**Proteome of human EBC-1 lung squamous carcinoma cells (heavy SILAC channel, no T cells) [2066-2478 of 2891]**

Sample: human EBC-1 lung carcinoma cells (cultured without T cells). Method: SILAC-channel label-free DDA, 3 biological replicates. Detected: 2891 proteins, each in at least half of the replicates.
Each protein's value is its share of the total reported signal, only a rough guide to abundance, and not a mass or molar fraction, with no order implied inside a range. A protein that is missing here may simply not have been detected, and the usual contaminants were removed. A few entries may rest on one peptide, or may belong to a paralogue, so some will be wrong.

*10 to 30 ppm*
symbol	name
ABHD14B	Putative protein-lysine deacylase ABHD14B
ACAD8	Isobutyryl-CoA dehydrogenase, mitochondrial
ACADM	Medium-chain specific acyl-CoA dehydrogenase, mitochondrial
ACSF2	Medium-chain acyl-CoA ligase ACSF2, mitochondrial
ACSL3	Fatty acid CoA ligase Acsl3
ACYP1	Acylphosphatase-1
ADH5	Alcohol dehydrogenase class-3
ADSS2	Adenylosuccinate synthetase isozyme 2
AGFG1	Arf-GAP domain and FG repeat-containing protein 1
AIF1L	Allograft inflammatory factor 1-like
ALDH9A1	4-trimethylaminobutyraldehyde dehydrogenase
ARFGAP1	ADP-ribosylation factor GTPase-activating protein 1
ARFIP2	Arfaptin-2
ASF1A	Histone chaperone ASF1A
ASPSCR1	Tether containing UBX domain for GLUT4
ATF1	Cyclic AMP-dependent transcription factor ATF-1
ATL2	Atlastin-2
ATP5MF-PTCD1	Pentatricopeptide repeat-containing protein 1, mitochondrial
ATP5MG	ATP synthase F(0) complex subunit g, mitochondrial
ATP5MJ	ATP synthase F(0) complex subunit j, mitochondrial
ATP6AP2	Renin receptor
ATP6V0C	V-type proton ATPase 16 kDa proteolipid subunit c
ATP6V1C1	V-type proton ATPase subunit C 1
BAG1	BAG family molecular chaperone regulator 1
BCKDHA	2-oxoisovalerate dehydrogenase subunit alpha, mitochondrial
BLOC1S3	Biogenesis of lysosome-related organelles complex 1 subunit 3
BLVRA	Biliverdin reductase A
BOLA3	BolA-like protein 3
BRK1	Protein BRICK1
C11orf68	UPF0696 protein C11orf68
C2orf49	Ashwin
CARD19	Caspase recruitment domain-containing protein 19
CCDC86	Coiled-coil domain-containing protein 86
CD63	CD63 antigen
CDC26	Anaphase-promoting complex subunit CDC26
CDC34	Ubiquitin-conjugating enzyme E2 R1
CHMP4C	Charged multivesicular body protein 4c
CKS1B	Cyclin-dependent kinases regulatory subunit 1
CLPTM1L	Lipid scramblase CLPTM1L
COA3	Cytochrome c oxidase assembly factor 3 homolog, mitochondrial
COLGALT1	Procollagen galactosyltransferase 1
COPS3	COP9 signalosome complex subunit 3
COPS6	COP9 signalosome complex subunit 6
CRADD	Death domain-containing protein CRADD
CRTAP	Cartilage-associated protein
CSDE1	Cold shock domain-containing protein E1
CTSZ	Cathepsin Z
DCTN3	Dynactin subunit 3
DCTN6	Dynactin subunit 6
DDX19A	ATP-dependent RNA helicase DDX19A
DHCR24	Delta(24)-sterol reductase
DMAC2	Distal membrane-arm assembly complex protein 2
DNAJC7	DnaJ homolog subfamily C member 7
DPP7	Dipeptidyl peptidase 2
EBAG9	Receptor-binding cancer antigen expressed on SiSo cells
EIF3D	Eukaryotic translation initiation factor 3 subunit D
EIF4A2	Eukaryotic initiation factor 4A-II
EIF4G2	Eukaryotic translation initiation factor 4 gamma 2
EIPR1	EARP and GARP complex-interacting protein 1
ELAC2	Zinc phosphodiesterase ELAC protein 2
EMC2	ER membrane protein complex subunit 2
EPS8L2	Epidermal growth factor receptor kinase substrate 8-like protein 2
ERGIC2	Endoplasmic reticulum-Golgi intermediate compartment protein 2
EXOSC3	Exosome complex component RRP40
FAHD2A/FAHD2B	Oxaloacetate tautomerase FAHD2A, mitochondrial
FAM114A2	Protein FAM114A2
FAM32A	Protein FAM32A
FAM98A	Protein FAM98A
FDX1	Adrenodoxin, mitochondrial
FGFR1OP2	FGFR1 oncogene partner 2
FILIP1L	Filamin A-interacting protein 1-like
FKBP14	Peptidyl-prolyl cis-trans isomerase FKBP14
FMR1	Fragile X messenger ribonucleoprotein 1
FNTA	Protein farnesyltransferase/geranylgeranyltransferase type-1 subunit alpha
FXR2	RNA-binding protein FXR2
GALNT2	Polypeptide N-acetylgalactosaminyltransferase 2
GCN1	Stalled ribosome sensor GCN1
GFM1	Elongation factor G, mitochondrial
GINS2	DNA replication complex GINS protein PSF2
GMFG	Glia maturation factor gamma
GNAI3	Guanine nucleotide-binding protein G(i) subunit alpha-3
GSPT2	Eukaryotic peptide chain release factor GTP-binding subunit ERF3B
GTF2H5	General transcription factor IIH subunit 5
HDAC2	Histone deacetylase 2
HK2	Hexokinase-2
HMGN5	High mobility group nucleosome-binding domain-containing protein 5
HOOK1	Protein Hook homolog 1
IARS2	Isoleucine--tRNA ligase, mitochondrial
INIP	SOSS complex subunit C
JUND	Transcription factor JunD
KCTD5	BTB/POZ domain-containing protein KCTD5
KDSR	3-ketodihydrosphingosine reductase
KHDRBS3	KH domain-containing, RNA-binding, signal transduction-associated protein 3
KRT19	Keratin, type I cytoskeletal 19
LNPEP	Leucyl-cystinyl aminopeptidase
LRCH4	Leucine-rich repeat and calponin homology domain-containing protein 4
LRRFIP2	Leucine-rich repeat flightless-interacting protein 2
LSM1	U6 snRNA-associated Sm-like protein LSm1
LSM2	U6 snRNA-associated Sm-like protein LSm2
MAGOHB	Protein mago nashi homolog 2
MBD3	Methyl-CpG-binding domain protein 3
MEAK7	MTOR-associated protein MEAK7
MED11	Mediator of RNA polymerase II transcription subunit 11
MED9	Mediator of RNA polymerase II transcription subunit 9
MMGT1	ER membrane protein complex subunit 5
MRFAP1	MORF4 family-associated protein 1
MRPL32	Large ribosomal subunit protein bL32m
MRPS18C	Small ribosomal subunit protein bS18m
MRTO4	mRNA turnover protein 4 homolog
MTIF3	Translation initiation factor IF-3, mitochondrial
MTREX	Exosome RNA helicase MTR4
NCLN	BOS complex subunit NCLN
NCOR2	Nuclear receptor corepressor 2
NDUFAF3	NADH dehydrogenase [ubiquinone] 1 alpha subcomplex assembly factor 3
NDUFS4	NADH dehydrogenase [ubiquinone] iron-sulfur protein 4, mitochondrial
NECAP1	Adaptin ear-binding coat-associated protein 1
NFYC	Nuclear transcription factor Y subunit gamma
NIPSNAP2	Protein NipSnap homolog 2
NOP56	Nucleolar protein 56
NOP58	Nucleolar protein 58
NSF	Vesicle-fusing ATPase
NSL1	Kinetochore-associated protein NSL1 homolog
NSMCE4A	Non-structural maintenance of chromosomes element 4 homolog A
NUP42	Nucleoporin NUP42
OAT	Ornithine aminotransferase, mitochondrial
OGFOD1	Prolyl 3-hydroxylase OGFOD1
OXLD1	Oxidoreductase-like domain-containing protein 1
PARVA	Alpha-parvin
PBXIP1	Pre-B-cell leukemia transcription factor-interacting protein 1
PC	Pyruvate carboxylase, mitochondrial
PDHA1	Pyruvate dehydrogenase E1 component subunit alpha, somatic form, mitochondrial
PDRG1	p53 and DNA damage-regulated protein 1
PHAX	Phosphorylated adapter RNA export protein
PLA2G12A	Group XIIA secretory phospholipase A2
PLXNA1	Plexin-A1
PMF1	Polyamine-modulated factor 1
PNKP	Bifunctional polynucleotide phosphatase/kinase
PODXL	Podocalyxin
POLDIP3	Polymerase delta-interacting protein 3
POLR2B	DNA-directed RNA polymerase II subunit RPB2
POLR2H	DNA-directed RNA polymerases I, II, and III subunit RPABC3
PPIC	Peptidyl-prolyl cis-trans isomerase C
PRNP	Major prion protein
PRPS2	Ribose-phosphate pyrophosphokinase 2
PSMD8	26S proteasome non-ATPase regulatory subunit 8
PTPN11	Tyrosine-protein phosphatase non-receptor type 11
RAB27B	Ras-related protein Rab-27B
RAB9A	Ras-related protein Rab-9A
RABGAP1	Rab GTPase-activating protein 1
RASA1	Ras GTPase-activating protein 1
RBM12	RNA-binding protein 12
RBM7	RNA-binding protein 7
RBMS1	RNA-binding motif, single-stranded-interacting protein 1
REEP5	Receptor expression-enhancing protein 5
RER1	Protein RER1
RFC2	Replication factor C subunit 2
RMDN1	Regulator of microtubule dynamics protein 1
RMDN3	Regulator of microtubule dynamics protein 3
RNF20	E3 ubiquitin-protein ligase BRE1A
RPL18	Large ribosomal subunit protein eL18
RPL32	Large ribosomal subunit protein eL32
RPL35	Large ribosomal subunit protein uL29
RPP25L	Ribonuclease P protein subunit p25-like protein
RPS24	Small ribosomal subunit protein eS24
RPS8	Small ribosomal subunit protein eS8
RRAS	Ras-related protein R-Ras
RRS1	Ribosome biogenesis regulatory protein homolog
RWDD4	RWD domain-containing protein 4
SAAL1	Protein SAAL1
SCAMP3	Secretory carrier-associated membrane protein 3
SEC11A	Signal peptidase complex catalytic subunit SEC11A
SEC31A	Protein transport protein Sec31A
SEC63	Translocation protein SEC63 homolog
SFXN3	Sideroflexin-3
SHTN1	Shootin-1
SLC16A3	Monocarboxylate transporter 4
SLC4A1AP	Kanadaptin
SNAPIN	SNARE-associated protein Snapin
SPATS2L	SPATS2-like protein
SPPL2A	Signal peptide peptidase-like 2A
SRP54	Signal recognition particle subunit SRP54
SRPK1	SRSF protein kinase 1
SUPT5H	Transcription elongation factor SPT5
SVIP	Small VCP/p97-interacting protein
SWI5	DNA repair protein SWI5 homolog
SYNGR2	Synaptogyrin-2
TAF4	Transcription initiation factor TFIID subunit 4
TARS1	Threonine--tRNA ligase 1, cytoplasmic
TBCB	Tubulin-folding cofactor B
TBCEL	Tubulin-specific chaperone cofactor E-like protein
TDRKH	Tudor and KH domain-containing protein
TEX264	Testis-expressed protein 264
THNSL1	Threonine synthase-like 1
THOC3	THO complex subunit 3
THOP1	Thimet oligopeptidase
THTPA	Thiamine-triphosphatase
TMED3	Transmembrane emp24 domain-containing protein 3
TMEM256	Transmembrane protein 256
TMEM263	Transmembrane protein 263
TMEM9	Proton-transporting V-type ATPase complex assembly regulator TMEM9
TMUB1	Transmembrane and ubiquitin-like domain-containing protein 1
TOMM20	Mitochondrial import receptor subunit TOM20 homolog
TOP1	DNA topoisomerase 1
TRA2A	Transformer-2 protein homolog alpha
TTC19	Tetratricopeptide repeat protein 19, mitochondrial
UFD1	Ubiquitin recognition factor in ER-associated degradation protein 1
USF2	Upstream stimulatory factor 2
VPS29	Vacuolar protein sorting-associated protein 29
VPS37B	Vacuolar protein sorting-associated protein 37B
WAC	WW domain-containing adapter protein with coiled-coil
WDR5	WD repeat-containing protein 5
YIPF3	Protein YIPF3

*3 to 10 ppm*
gene_name	protein_name
A0A1B0GUL7	
ACOT8	Acyl-coenzyme A thioesterase 8
ACSL4	Long-chain-fatty-acid--CoA ligase 4
ACTR1B	Beta-centractin
ADAM10	Disintegrin and metalloproteinase domain-containing protein 10
ADAM15	Disintegrin and metalloproteinase domain-containing protein 15
AFTPH	Aftiphilin
AGK	Acylglycerol kinase, mitochondrial
AGTRAP	Type-1 angiotensin II receptor-associated protein
ANKIB1	Ankyrin repeat and IBR domain-containing protein 1
ANKRD22	Ankyrin repeat domain-containing protein 22
AP1S1	AP-1 complex subunit sigma-1A
AP2A1	AP-2 complex subunit alpha-1
ARF5	ADP-ribosylation factor 5
ARF6	ADP-ribosylation factor 6
ARK2N	Protein ARK2N
ARMC1	Armadillo repeat-containing protein 1
ATAD3B	ATPase family AAA domain-containing protein 3B
ATF7	Cyclic AMP-dependent transcription factor ATF-7
ATP6AP1	V-type proton ATPase subunit S1
B4GALT1	Beta-1,4-galactosyltransferase 1
BAG5	BAG family molecular chaperone regulator 5
BCAP29	B-cell receptor-associated protein 29
BCAR1	Breast cancer anti-estrogen resistance protein 1
BLM	RecQ-like DNA helicase BLM
BLOC1S1	Biogenesis of lysosome-related organelles complex 1 subunit 1
BORCS6	BLOC-1-related complex subunit 6
BRD8	Bromodomain-containing protein 8
CASP7	Caspase-7
CCDC97	Coiled-coil domain-containing protein 97
CCS	Copper chaperone for superoxide dismutase
CD55	Complement decay-accelerating factor
CDKN2AIP	CDKN2A-interacting protein
CDKN2B	Cyclin-dependent kinase 4 inhibitor B
CGGBP1	CGG triplet repeat-binding protein 1
CHMP6	Charged multivesicular body protein 6
CNP	2',3'-cyclic-nucleotide 3'-phosphodiesterase
COG2	Conserved oligomeric Golgi complex subunit 2
COMTD1	Catechol O-methyltransferase domain-containing protein 1
CPPED1	Serine/threonine-protein phosphatase CPPED1
CRIP2	Cysteine-rich protein 2
CSNK2A1/CSNK2A3	Casein kinase II subunit alpha
CSTF1	Cleavage stimulation factor subunit 1
CTBP2	C-terminal-binding protein 2
CUL4B	Cullin-4B
CUX2	Homeobox protein cut-like 2
DIDO1	Death-inducer obliterator 1
DNTTIP2	Deoxynucleotidyltransferase terminal-interacting protein 2
DSN1	Kinetochore-associated protein DSN1 homolog
EAF1	ELL-associated factor 1
EBNA1BP2	Probable rRNA-processing protein EBP2
ECPAS	Proteasome adapter and scaffold protein ECM29
ECSIT	Evolutionarily conserved signaling intermediate in Toll pathway, mitochondrial
EMC8	ER membrane protein complex subunit 8
EPN3	Epsin-3
ERAP2	Endoplasmic reticulum aminopeptidase 2
ERI1	3'-5' exoribonuclease 1
FDX2	Ferredoxin-2, mitochondrial
FLYWCH2	FLYWCH family member 2
FNBP1	Formin-binding protein 1
GABPB1	GA-binding protein subunit beta-1
GALNT3	Polypeptide N-acetylgalactosaminyltransferase 3
GATC	Glutamyl-tRNA(Gln) amidotransferase subunit C, mitochondrial
GBE1	1,4-alpha-glucan-branching enzyme
GINS4	DNA replication complex GINS protein SLD5
H0YC42	Tumor protein D52
HAX1	HCLS1-associated protein X-1
HDHD5	Haloacid dehalogenase-like hydrolase domain-containing 5
HIKESHI	Protein Hikeshi
HIRIP3	HIRA-interacting protein 3
HOOK2	Protein Hook homolog 2
IDH3B	Isocitrate dehydrogenase [NAD] subunit beta, mitochondrial
IFIT3	Interferon-induced protein with tetratricopeptide repeats 3
IGSF3	Immunoglobulin superfamily member 3
IKBKG	NF-kappa-B essential modulator
ILKAP	Integrin-linked kinase-associated serine/threonine phosphatase 2C
INTS5	Integrator complex subunit 5
IRGQ	Immunity-related GTPase family Q protein
ISOC2	Isochorismatase domain-containing protein 2
ITPRID2	Protein ITPRID2
IVD	Isovaleryl-CoA dehydrogenase, mitochondrial
KCMF1	E3 ubiquitin-protein ligase KCMF1
KDF1	Keratinocyte differentiation factor 1
L1CAM	Neural cell adhesion molecule L1
LARP4B	La-related protein 4B
LMAN2L	VIP36-like protein
LYPD3	Ly6/PLAUR domain-containing protein 3
LYSMD2	LysM and putative peptidoglycan-binding domain-containing protein 2
MAFF	Transcription factor MafF
ME3	NADP-dependent malic enzyme, mitochondrial
MECR	Enoyl-[acyl-carrier-protein] reductase, mitochondrial
MED21	Mediator of RNA polymerase II transcription subunit 21
MED22	Mediator of RNA polymerase II transcription subunit 22
MED28	Mediator of RNA polymerase II transcription subunit 28
MED7	Mediator of RNA polymerase II transcription subunit 7
MEMO1	Protein MEMO1
MMP14	Matrix metalloproteinase-14
MOV10	Helicase MOV-10
MRM1	rRNA methyltransferase 1, mitochondrial
MRPL23	Large ribosomal subunit protein uL23m
MRPL28	Large ribosomal subunit protein bL28m
MRPL47	Large ribosomal subunit protein uL29m
MRPS18B	Small ribosomal subunit protein mS40
MRPS27	Small ribosomal subunit protein mS27
MRPS35	Small ribosomal subunit protein mS35
MRTFB	Myocardin-related transcription factor B
MTAP	S-methyl-5'-thioadenosine phosphorylase
NAA38	N-alpha-acetyltransferase 38, NatC auxiliary subunit
NCOR1	Nuclear receptor corepressor 1
NDUFA13	NADH dehydrogenase [ubiquinone] 1 alpha subcomplex subunit 13
NDUFAF1	Complex I intermediate-associated protein 30, mitochondrial
NDUFB2	NADH dehydrogenase [ubiquinone] 1 beta subcomplex subunit 2, mitochondrial
NHSL3	NHS-like protein 3
NIP7	60S ribosome subunit biogenesis protein NIP7 homolog
NOP10	H/ACA ribonucleoprotein complex subunit 3
NT5DC1	5'-nucleotidase domain-containing protein 1
NUDCD3	NudC domain-containing protein 3
OGA	Protein O-GlcNAcase
PABPC4	Polyadenylate-binding protein 4
PCDH12	Protocadherin-12
PET117	Protein PET117 homolog, mitochondrial
PEX5	Peroxisomal targeting signal 1 receptor
PFAS	Phosphoribosylformylglycinamidine synthase
PLEKHG3	Pleckstrin homology domain-containing family G member 3
PLOD1	Procollagen-lysine,2-oxoglutarate 5-dioxygenase 1
POLDIP2	Polymerase delta-interacting protein 2
POLE4	DNA polymerase epsilon subunit 4
PPP1R9A	Neurabin-1
PREB	Guanine nucleotide-exchange factor SEC12
PRPF4	U4/U6 small nuclear ribonucleoprotein Prp4
PSMB5	Proteasome subunit beta type-5
PSMB9	Proteasome subunit beta type-9
PSMC3IP	Homologous-pairing protein 2 homolog
PSMD5	26S proteasome non-ATPase regulatory subunit 5
PSMF1	Proteasome inhibitor PI31 subunit
PTGR2	Prostaglandin reductase 2
PTRH2	Peptidyl-tRNA hydrolase 2, mitochondrial
PWP1	Periodic tryptophan protein 1 homolog
PYGO2	Pygopus homolog 2
PYURF	Protein preY, mitochondrial
RAB18	Ras-related protein Rab-18
RAB8A	Ras-related protein Rab-8A
RABEP2	Rab GTPase-binding effector protein 2
RAP1A	Ras-related protein Rap-1A
RBM26	RNA-binding protein 26
RBPMS	RNA-binding protein with multiple splicing
RNF7	RING-box protein 2
RPL13A	Large ribosomal subunit protein uL13
RPS23	Small ribosomal subunit protein uS12
RSRC2	Arginine/serine-rich coiled-coil protein 2
SAMHD1	Deoxynucleoside triphosphate triphosphohydrolase SAMHD1
SARS1	Serine--tRNA ligase, cytoplasmic
SCAMP4	Secretory carrier-associated membrane protein 4
SCRN2	Secernin-2
SDHA	Succinate dehydrogenase [ubiquinone] flavoprotein subunit, mitochondrial
SEC23IP	SEC23-interacting protein
SEC62	Translocation protein SEC62
SERPINB9	Serpin B9
SFR1	Swi5-dependent recombination DNA repair protein 1 homolog
SFSWAP	Splicing factor, suppressor of white-apricot homolog
SGF29	SAGA-associated factor 29
SIAE	Sialate O-acetylesterase
SLAIN2	SLAIN motif-containing protein 2
SNRNP27	U4/U6.U5 small nuclear ribonucleoprotein 27 kDa protein
SORL1	Sortilin-related receptor
SPAG1	Sperm-associated antigen 1
SRSF8	Serine/arginine-rich splicing factor 8
STK3	Serine/threonine-protein kinase 3
STMN3	Stathmin-3
SURF2	Surfeit locus protein 2
TAF8	Transcription initiation factor TFIID subunit 8
TAPBP	Tapasin
TCEAL1	Transcription elongation factor A protein-like 1
THOC1	THO complex subunit 1
TJAP1	Tight junction-associated protein 1
TMCO1	Calcium load-activated calcium channel
TMEM179B	Transmembrane protein 179B
TNFAIP8	Tumor necrosis factor alpha-induced protein 8
TNFRSF10B	Tumor necrosis factor receptor superfamily member 10B
TRIM25	E3 ubiquitin/ISG15 ligase TRIM25
TRIP4	Activating signal cointegrator 1
TRIQK	Triple QxxK/R motif-containing protein
TSC22D4	TSC22 domain family protein 4
TSN	Translin
TSPAN1	Tetraspanin-1
TUBG1/TUBG2	Tubulin gamma-1 chain
TWF1	Twinfilin-1
TWF2	Twinfilin-2
UBE3A	Ubiquitin-protein ligase E3A
UBR7	Putative E3 ubiquitin-protein ligase UBR7
UGP2	UTP--glucose-1-phosphate uridylyltransferase
UQCC6	Ubiquinol-cytochrome c reductase complex assembly factor 6
UQCR10	Cytochrome b-c1 complex subunit 9
USF1	Upstream stimulatory factor 1
WAPL	Wings apart-like protein homolog
WASH6P	WAS protein family homolog 6
WBP4	WW domain-binding protein 4
XRN2	5'-3' exoribonuclease 2
YTHDF3	YTH domain-containing family protein 3
ZFAND1	AN1-type zinc finger protein 1
ZKSCAN1	Zinc finger protein with KRAB and SCAN domains 1